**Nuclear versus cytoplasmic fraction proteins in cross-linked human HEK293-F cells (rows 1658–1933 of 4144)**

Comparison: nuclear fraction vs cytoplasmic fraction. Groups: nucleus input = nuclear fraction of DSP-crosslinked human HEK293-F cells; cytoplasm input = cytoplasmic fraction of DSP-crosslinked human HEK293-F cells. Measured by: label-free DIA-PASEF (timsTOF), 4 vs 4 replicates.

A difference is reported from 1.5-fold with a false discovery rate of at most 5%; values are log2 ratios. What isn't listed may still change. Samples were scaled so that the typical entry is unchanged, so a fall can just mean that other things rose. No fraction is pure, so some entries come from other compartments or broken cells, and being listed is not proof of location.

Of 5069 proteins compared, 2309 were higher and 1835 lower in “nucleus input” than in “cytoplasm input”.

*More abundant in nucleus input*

| gene | protein | log2 fold change | consistent replicates |
| --- | --- | --- | --- |
| PPIL2 | RING-type E3 ubiquitin-protein ligase PPIL2 | +3.0 | 4/4 |
| CTBP1 | C-terminal-binding protein 1 | +3.0 | 4/4 |
| LLPH | Protein LLP homolog | +3.0 | 4/4 |
| LUC7L | Putative RNA-binding protein Luc7-like 1 | +3.0 | 4/4 |
| MTCH2 | Mitochondrial carrier homolog 2 | +3.0 | 4/4 |
| TARDBP | TAR DNA-binding protein 43 | +3.0 | 4/4 |
| KIF20A | Kinesin-like protein KIF20A | +3.0 | 4/4 |
| CCNK | Cyclin-K | +3.0 | 4/4 |
| FBXO11 | F-box only protein 11 | +3.0 | 4/4 |
| BRD3 | Bromodomain-containing protein 3 | +3.0 | 4/4 |
| PBX1 | Pre-B-cell leukemia transcription factor 1 | +3.0 | 4/4 |
| CHAF1A | Chromatin assembly factor 1 subunit A | +3.0 | 4/4 |
| PRPF38B | Pre-mRNA-splicing factor 38B | +3.0 | 4/4 |
| CCNT1 | Cyclin-T1 | +3.0 | 4/4 |
| TPX2 | Targeting protein for Xklp2 | +3.0 | 4/4 |
| GOLGA2 | Golgin subfamily A member 2 | +3.0 | 4/4 |
| SCAF4 | SR-related and CTD-associated factor 4 | +3.0 | 4/4 |
| BOD1L1 | Biorientation of chromosomes in cell division protein 1-like 1 | +3.0 | 4/4 |
| PES1 | Pescadillo homolog | +3.0 | 4/4 |
| TCERG1 | Transcription elongation regulator 1 | +3.0 | 4/4 |
| SAMD1 | Sterile alpha motif domain-containing protein 1 | +3.0 | 4/4 |
| DPF2 | Zinc finger protein ubi-d4 | +3.0 | 4/4 |
| WDR82 | WD repeat-containing protein 82 | +3.0 | 4/4 |
| NUP107 | Nuclear pore complex protein Nup107 | +3.0 | 4/4 |
| FOXC1 | Forkhead box protein C1 | +3.0 | 4/4 |
| NACC1 | Nucleus accumbens-associated protein 1 | +3.0 | 4/4 |
| DHX8 | ATP-dependent RNA helicase DHX8 | +3.0 | 4/4 |
| HS2ST1 | Heparan sulfate 2-O-sulfotransferase 1 | +3.0 | 4/4 |
| EFTUD2 | 116 kDa U5 small nuclear ribonucleoprotein component | +3.0 | 4/4 |
| DACH1 | Dachshund homolog 1 | +3.0 | 4/4 |
| NOL11 | Nucleolar protein 11 | +2.9 | 4/4 |
| SNRPD1 | Small nuclear ribonucleoprotein Sm D1 | +2.9 | 4/4 |
| NDUFB7 | NADH dehydrogenase [ubiquinone] 1 beta subcomplex subunit 7 | +2.9 | 3/3 |
| IRF2BP1 | Interferon regulatory factor 2-binding protein 1 | +2.9 | 4/4 |
| PDS5A | Sister chromatid cohesion protein PDS5 homolog A | +2.9 | 4/4 |
| MED20 | Mediator of RNA polymerase II transcription subunit 20 | +2.9 | 4/4 |
| NOSIP | Nitric oxide synthase-interacting protein | +2.9 | 4/4 |
| HDAC2 | Histone deacetylase 2 | +2.9 | 4/4 |
| SCAF8 | SR-related and CTD-associated factor 8 | +2.9 | 4/4 |
| CIRBP | Cold-inducible RNA-binding protein | +2.9 | 4/4 |
| INTS7 | Integrator complex subunit 7 | +2.9 | 4/4 |
| CPSF3 | Cleavage and polyadenylation specificity factor subunit 3 | +2.9 | 4/4 |
| MPHOSPH6 | M-phase phosphoprotein 6 | +2.9 | 4/4 |
| AURKB | Aurora kinase B | +2.9 | 4/4 |
| GLE1 | mRNA export factor GLE1 | +2.9 | 4/4 |
| NUP214 | Nuclear pore complex protein Nup214 | +2.9 | 4/4 |
| TOP1 | DNA topoisomerase 1 | +2.9 | 4/4 |
| ASH2L | Set1/Ash2 histone methyltransferase complex subunit ASH2 | +2.9 | 4/4 |
| UQCRB | Cytochrome b-c1 complex subunit 7 | +2.9 | 4/4 |
| GTF2H3 | General transcription factor IIH subunit 3 | +2.9 | 4/4 |
| INTS13 | Integrator complex subunit 13 | +2.9 | 4/4 |
| COX6C | Cytochrome c oxidase subunit 6C | +2.9 | 4/4 |
| RAE1 | mRNA export factor RAE1 | +2.9 | 4/4 |
| PRNP | Major prion protein | +2.9 | 4/4 |
| ZCCHC8 | Zinc finger CCHC domain-containing protein 8 | +2.9 | 4/4 |
| SNRPD2 | Small nuclear ribonucleoprotein Sm D2 | +2.9 | 4/4 |
| NDUFB4 | NADH dehydrogenase [ubiquinone] 1 beta subcomplex subunit 4 | +2.9 | 4/4 |
| MYADM | Myeloid-associated differentiation marker | +2.9 | 4/4 |
| PML | Protein PML | +2.9 | 4/4 |
| DNAJC11 | DnaJ homolog subfamily C member 11 | +2.9 | 4/4 |
| NUP93 | Nuclear pore complex protein Nup93 | +2.9 | 4/4 |
| POLR2B | DNA-directed RNA polymerase II subunit RPB2 | +2.9 | 4/4 |
| NUP62 | Nuclear pore glycoprotein p62 | +2.9 | 4/4 |
| APOO | MICOS complex subunit MIC26 | +2.9 | 4/4 |
| ACTL6A | Actin-like protein 6A | +2.8 | 4/4 |
| ZKSCAN1 | Zinc finger protein with KRAB and SCAN domains 1 | +2.8 | 4/4 |
| NUSAP1 | Nucleolar and spindle-associated protein 1 | +2.8 | 4/4 |
| INTS9 | Integrator complex subunit 9 | +2.8 | 4/4 |
| NUP133 | Nuclear pore complex protein Nup133 | +2.8 | 4/4 |
| SAP30 | Histone deacetylase complex subunit SAP30 | +2.8 | 4/4 |
| DHX40 | Probable ATP-dependent RNA helicase DHX40 | +2.8 | 4/4 |
| HMGN2 | Non-histone chromosomal protein HMG-17 | +2.8 | 4/4 |
| DDX39B | Spliceosome RNA helicase DDX39B | +2.8 | 4/4 |
| ERCC3 | General transcription and DNA repair factor IIH helicase/translocase subunit XPB | +2.8 | 4/4 |
| ZMIZ1 | Zinc finger MIZ domain-containing protein 1 | +2.8 | 4/4 |
| SPOUT1 | 28S rRNA (uridine-N(3))-methyltransferase | +2.8 | 4/4 |
| NTHL1 | Endonuclease III-like protein 1 | +2.8 | 4/4 |
| TAF5L | TAF5-like RNA polymerase II p300/CBP-associated factor-associated factor 65 kDa subunit 5L | +2.8 | 4/4 |
| MT-ND4 | NADH-ubiquinone oxidoreductase chain 4 | +2.8 | 4/4 |
| TCOF1 | Treacle protein | +2.8 | 4/4 |
| AQR | RNA helicase aquarius | +2.8 | 4/4 |
| RBM12 | RNA-binding protein 12 | +2.8 | 4/4 |
| SUPT5H | Transcription elongation factor SPT5 | +2.8 | 4/4 |
| NOLC1 | Nucleolar and coiled-body phosphoprotein 1 | +2.8 | 4/4 |
| TMPO | Lamina-associated polypeptide 2, isoform alpha | +2.8 | 4/4 |
| NDUFB9 | NADH dehydrogenase [ubiquinone] 1 beta subcomplex subunit 9 | +2.8 | 4/4 |
| PGAM5 | Serine/threonine-protein phosphatase PGAM5, mitochondrial | +2.8 | 4/4 |
| BOP1 | Ribosome biogenesis protein BOP1 | +2.7 | 4/4 |
| DDX42 | ATP-dependent RNA helicase DDX42 | +2.7 | 4/4 |
| SREK1 | Splicing regulatory glutamine/lysine-rich protein 1 | +2.7 | 4/4 |
| DHX9 | ATP-dependent RNA helicase A | +2.7 | 4/4 |
| SEH1L | Nucleoporin SEH1 | +2.7 | 4/4 |

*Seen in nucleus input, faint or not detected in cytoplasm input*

| gene name | name | replicates detected |
| --- | --- | --- |
| ZFHX4 | Zinc finger homeobox protein 4 | 4/4 |
| FKRP | Ribitol 5-phosphate transferase FKRP | 4/4 |
| CCDC71L | Coiled-coil domain-containing protein 71L | 4/4 |
| GPC1 | Glypican-1 | 4/4 |
| SAP30L | Histone deacetylase complex subunit SAP30L | 4/4 |
| SLF2 | SMC5-SMC6 complex localization factor protein 2 | 4/4 |
| MBNL2 | Muscleblind like splicing regulator 2 | 4/4 |
| MED19 | Mediator of RNA polymerase II transcription subunit 19 | 4/4 |
| ZRSR2P1/ZRSR2 | U2 small nuclear ribonucleoprotein auxiliary factor 35 kDa subunit-related protein 1 | 4/4 |
| KDM5B | Lysine-specific demethylase 5B | 4/4 |
| CENPI | Centromere protein I | 4/4 |
| LIN37 | Protein lin-37 homolog | 4/4 |
| CIC | Protein capicua homolog | 4/4 |
| EME1 | Structure-specific endonuclease subunit EME1 | 4/4 |
| PLD6 | Mitochondrial cardiolipin hydrolase | 4/4 |
| BRD7 | Bromodomain containing 7 | 4/4 |
| JADE3 | Protein Jade-3 | 4/4 |
| NF2 | Merlin | 4/4 |
| INO80 | Chromatin-remodeling ATPase INO80 | 4/4 |
| FSAF1 | 40S small subunit processome assembly factor 1 | 4/4 |
| ZBTB43 | Zinc finger and BTB domain-containing protein 43 | 4/4 |
| CASP8AP2 | CASP8-associated protein 2 | 4/4 |
| ATN1 | Atrophin-1 | 4/4 |
| PAX3 | Paired box protein Pax-3 | 4/4 |
| ZNF800 | Zinc finger protein 800 | 4/4 |
| CDX2 | Homeobox protein CDX-2 | 4/4 |
| KAT5 | Histone acetyltransferase KAT5 | 4/4 |
| PCGF6 | Polycomb group RING finger protein 6 | 4/4 |
| DPF1 | Zinc finger protein neuro-d4 | 4/4 |
| NOL4 | Nucleolar protein 4 | 4/4 |
| KCTD1 | Potassium channel tetramerization domain containing 1 | 4/4 |
| ESCO1 | N-acetyltransferase ESCO1 | 4/4 |
| GTF2IRD1 | General transcription factor II-I repeat domain-containing protein 1 | 4/4 |
| COX7A2L | Cytochrome c oxidase subunit 7A2-like, mitochondrial | 4/4 |
| PKP4 | Plakophilin-4 | 4/4 |
| ZNF483 | Zinc finger protein 483 | 4/4 |
| MSL2 | E3 ubiquitin-protein ligase MSL2 | 4/4 |
| ZBED4 | Zinc finger BED domain-containing protein 4 | 4/4 |
| BRCA1 | Breast cancer type 1 susceptibility protein | 4/4 |
| PITX3 | Pituitary homeobox 3 | 4/4 |
| ING2 | Inhibitor of growth protein 2 | 4/4 |
| RBM41 | RNA-binding protein 41 | 4/4 |
| GNAZ | Guanine nucleotide-binding protein G(z) subunit alpha | 4/4 |
| RBM20 | RNA-binding protein 20 | 4/4 |
| NET1 | Neuroepithelial cell-transforming gene 1 protein | 4/4 |
| AIF1L | Allograft inflammatory factor 1-like | 4/4 |
| ZNF280D | Zinc finger protein 280D | 4/4 |
| ZMAT5 | Zinc finger matrin-type protein 5 | 4/4 |
| EPC2 | Enhancer of polycomb homolog 2 | 4/4 |
| NOL12 | Nucleolar protein 12 | 4/4 |
| SIMC1 | SUMO-interacting motif-containing protein 1 | 4/4 |
| EXTL3 | Exostosin-like 3 | 4/4 |
| ABRAXAS1 | BRCA1-A complex subunit Abraxas 1 | 4/4 |
| PROX1 | Prospero homeobox protein 1 | 4/4 |
| BRWD1 | Bromodomain and WD repeat-containing protein 1 | 4/4 |
| CENPO | Centromere protein O | 4/4 |
| PWWP3A | PWWP domain-containing DNA repair factor 3A | 4/4 |
| CENPU | Centromere protein U | 4/4 |
| SENP7 | Sentrin-specific protease 7 | 4/4 |
| AUTS2 | Autism susceptibility gene 2 protein | 4/4 |
| USP3 | Ubiquitin carboxyl-terminal hydrolase 3 | 4/4 |
| ZNF845 | Zinc finger protein 845 | 4/4 |
| RLF | Zinc finger protein Rlf | 4/4 |
| MYBL2 | Myb-related protein B | 4/4 |
| ING3 | Inhibitor of growth protein 3 | 4/4 |
| TAF3 | Transcription initiation factor TFIID subunit 3 | 4/4 |
| SCNM1 | Sodium channel modifier 1 | 4/4 |
| C15orf39 | Chromosome 15 open reading frame 39 | 4/4 |
| FARP2 | FERM, ARHGEF and pleckstrin domain-containing protein 2 | 4/4 |
| ZNF8 | Zinc finger protein 8 | 4/4 |
| POMGNT1 | Protein O-linked-mannose beta-1,2-N-acetylglucosaminyltransferase 1 | 4/4 |
| ATXN7L2 | Ataxin 7 like 2 | 4/4 |
| ZHX3 | Zinc fingers and homeoboxes protein 3 | 4/4 |
| C1D | Nuclear nucleic acid-binding protein C1D | 4/4 |
| BRCA2 | Breast cancer type 2 susceptibility protein | 4/4 |
| ANKRD11 | Ankyrin repeat domain-containing protein 11 | 4/4 |
| EMX1 | Homeobox protein EMX1 | 4/4 |
| LMX1B | LIM homeobox transcription factor 1-beta | 4/4 |
| HMGXB4 | HMG domain-containing protein 4 | 4/4 |
| GPS2 | G protein pathway suppressor 2 | 4/4 |
| POLK | DNA polymerase kappa | 4/4 |
| ESCO2 | N-acetyltransferase ESCO2 | 4/4 |
| PHC3 | Polyhomeotic-like protein 3 | 4/4 |
| ZNF724 | Zinc finger protein 724 | 4/4 |
| LIN9 | Protein lin-9 homolog | 4/4 |
| EXO1 | Exonuclease 1 | 4/4 |
| KAT6A | Histone acetyltransferase KAT6A | 4/4 |
| COG3 | Conserved oligomeric Golgi complex subunit 3 | 4/4 |
| KDM3A | Lysine-specific demethylase 3A | 4/4 |
| FOXJ3 | Forkhead box protein J3 | 4/4 |
| ZNF608 | Zinc finger protein 608 | 4/4 |
| HOXC8 | Homeobox protein Hox-C8 | 4/4 |

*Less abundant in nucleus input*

| gene name | protein name | log2 fold change | consistent replicates |
| --- | --- | --- | --- |
| CA8 | Carbonic anhydrase-related protein | -2.2 | 2/2 |
| SORD | Sorbitol dehydrogenase | -2.2 | 4/4 |
| DLD | Dihydrolipoyl dehydrogenase, mitochondrial | -2.2 | 4/4 |
| SDSL | Serine dehydratase-like | -2.2 | 4/4 |
| TMEM109 | Voltage-gated monoatomic cation channel TMEM109 | -2.2 | 3/3 |
| PDE12 | 2',5'-phosphodiesterase 12 | -2.2 | 4/4 |
| LCP1 | Plastin-2 | -2.2 | 4/4 |
| PANK4 | 4'-phosphopantetheine phosphatase | -2.2 | 3/3 |
| ILVBL | 2-hydroxyacyl-CoA lyase 2 | -2.2 | 4/4 |
| HSP90AB1 | Heat shock protein HSP 90-beta | -2.2 | 4/4 |
| CYCS | Cytochrome c | -2.2 | 4/4 |
| CPT2 | Carnitine O-palmitoyltransferase 2, mitochondrial | -2.2 | 2/2 |
| SULT1A1 | Sulfotransferase 1A1 | -2.2 | 4/4 |
| PSME1 | Proteasome activator complex subunit 1 | -2.2 | 4/4 |
| NANS | N-acetylneuraminate-9-phosphate synthase | -2.2 | 4/4 |
| MIF | Macrophage migration inhibitory factor | -2.2 | 4/4 |
| DPCD | Protein DPCD | -2.2 | 4/4 |
| ACAT2 | Acetyl-CoA acetyltransferase, cytosolic | -2.2 | 4/4 |
| GMPPB | Mannose-1-phosphate guanylyltransferase catalytic subunit beta | -2.2 | 4/4 |
| NUTF2 | Nuclear transport factor 2 | -2.2 | 4/4 |
| PRMT3 | Protein arginine N-methyltransferase 3 | -2.2 | 4/4 |
| EIF2A | Eukaryotic translation initiation factor 2A | -2.2 | 4/4 |
| PPID | Peptidyl-prolyl cis-trans isomerase D | -2.2 | 4/4 |
| RELA | Transcription factor p65 | -2.2 | 3/3 |
| SAE1 | SUMO-activating enzyme subunit 1 | -2.2 | 4/4 |
| NXN | Nucleoredoxin | -2.2 | 2/2 |
| PTPA | Serine/threonine-protein phosphatase 2A activator | -2.1 | 4/4 |
| EIF2B2 | Translation initiation factor eIF2B subunit beta | -2.1 | 2/2 |
| NUDC | Nuclear migration protein nudC | -2.1 | 4/4 |
| SRR | Serine racemase | -2.1 | 2/2 |
| GAMT | Guanidinoacetate N-methyltransferase | -2.1 | 3/3 |
| SNX2 | Sorting nexin-2 | -2.1 | 4/4 |
| PDCD6IP | Programmed cell death 6-interacting protein | -2.1 | 4/4 |
| EIF4G1 | Eukaryotic translation initiation factor 4 gamma 1 | -2.1 | 4/4 |
| PTPN11 | Tyrosine-protein phosphatase non-receptor type 11 | -2.1 | 4/4 |
| TAGLN2 | Transgelin-2 | -2.1 | 4/4 |
| PSMF1 | Proteasome inhibitor PI31 subunit | -2.1 | 4/4 |
| CCDC124 | Coiled-coil domain-containing protein 124 | -2.1 | 4/4 |
| BTF3 | Transcription factor BTF3 | -2.1 | 4/4 |
| RRM2 | Ribonucleoside-diphosphate reductase subunit M2 | -2.1 | 4/4 |
| RNH1 | Ribonuclease inhibitor | -2.1 | 4/4 |
| SAR1A | Small COPII coat GTPase SAR1A | -2.1 | 4/4 |
| NUDT16 | U8 snoRNA-decapping enzyme | -2.1 | 4/4 |
| NUDCD2 | NudC domain-containing protein 2 | -2.1 | 4/4 |
| DPYSL5 | Dihydropyrimidinase-related protein 5 | -2.1 | 4/4 |
| ECI2 | Enoyl-CoA delta isomerase 2 | -2.1 | 4/4 |
| ECD | Protein ecdysoneless homolog | -2.1 | 2/2 |
| CASP7 | Caspase-7 | -2.1 | 3/3 |
| GTPBP1 | GTP-binding protein 1 | -2.1 | 4/4 |
| RAB23 | Ras-related protein Rab-23 | -2.1 | 4/4 |
| PSMG2 | Proteasome assembly chaperone 2 | -2.1 | 4/4 |
| PODXL | Podocalyxin | -2.1 | 2/2 |
| ECHDC1 | Ethylmalonyl-CoA decarboxylase | -2.1 | 4/4 |
| ALDOC | Fructose-bisphosphate aldolase C | -2.1 | 3/3 |
| ST13 | Hsc70-interacting protein | -2.1 | 4/4 |
| SLK | STE20-like serine/threonine-protein kinase | -2.1 | 4/4 |
| MACROD1 | ADP-ribose glycohydrolase MACROD1 | -2.1 | 4/4 |
| ENSA | Alpha-endosulfine | -2.1 | 2/2 |
| NACA | Nascent polypeptide-associated complex subunit alpha, muscle-specific form | -2.1 | 4/4 |
| HSPBP1 | Hsp70-binding protein 1 | -2.1 | 4/4 |
| EIF4B | Eukaryotic translation initiation factor 4B | -2.1 | 2/2 |
| BROX | BRO1 domain-containing protein BROX | -2.1 | 4/4 |
| FERMT2 | Fermitin family homolog 2 | -2.1 | 4/4 |
| VARS1 | Valine--tRNA ligase | -2.1 | 4/4 |
| EIF3A | Eukaryotic translation initiation factor 3 subunit A | -2.1 | 4/4 |
| HSPA14 | Heat shock 70 kDa protein 14 | -2.0 | 4/4 |
| ANP32E | Acidic leucine-rich nuclear phosphoprotein 32 family member E | -2.0 | 4/4 |
| AGPS | Alkyldihydroxyacetonephosphate synthase, peroxisomal | -2.0 | 4/4 |
| SRM | Spermidine synthase | -2.0 | 4/4 |
| TIMM44 | Mitochondrial import inner membrane translocase subunit TIM44 | -2.0 | 3/3 |
| PAIP1 | Polyadenylate-binding protein-interacting protein 1 | -2.0 | 4/4 |
| PCYOX1 | Prenylcysteine oxidase 1 | -2.0 | 4/4 |
| EEF1G | Elongation factor 1-gamma | -2.0 | 4/4 |
| HECTD1 | E3 ubiquitin-protein ligase HECTD1 | -2.0 | 4/4 |
| SRP68 | Signal recognition particle subunit SRP68 | -2.0 | 4/4 |
| CPNE1 | Copine-1 | -2.0 | 4/4 |
| ACSL4 | Long-chain-fatty-acid--CoA ligase 4 | -2.0 | 4/4 |
| SDHA | Succinate dehydrogenase [ubiquinone] flavoprotein subunit, mitochondrial | -2.0 | 4/4 |
| EIF4E | Eukaryotic translation initiation factor 4E | -2.0 | 4/4 |
| TPMT | Thiopurine S-methyltransferase | -2.0 | 2/2 |
| CAT | Catalase | -2.0 | 4/4 |
| MAGED2 | Melanoma-associated antigen D2 | -2.0 | 4/4 |
| EIF2S2 | Eukaryotic translation initiation factor 2 subunit 2 | -2.0 | 4/4 |
| RPAP3 | RNA polymerase II-associated protein 3 | -2.0 | 4/4 |
| ENO3 | Beta-enolase | -2.0 | 4/4 |
| RNF14 | E3 ubiquitin-protein ligase RNF14 | -2.0 | 4/4 |
| DCLK1 | Serine/threonine-protein kinase DCLK1 | -2.0 | 2/2 |
| CARS1 | Cysteine--tRNA ligase, cytoplasmic | -2.0 | 4/4 |
| ASMTL | Probable bifunctional dTTP/UTP pyrophosphatase/methyltransferase protein | -2.0 | 3/3 |
| NAA10 | N-alpha-acetyltransferase 10 | -2.0 | 4/4 |
| EIF1AX | Eukaryotic translation initiation factor 1A, X-chromosomal | -2.0 | 4/4 |
| ELP3 | Elongator complex protein 3 | -2.0 | 4/4 |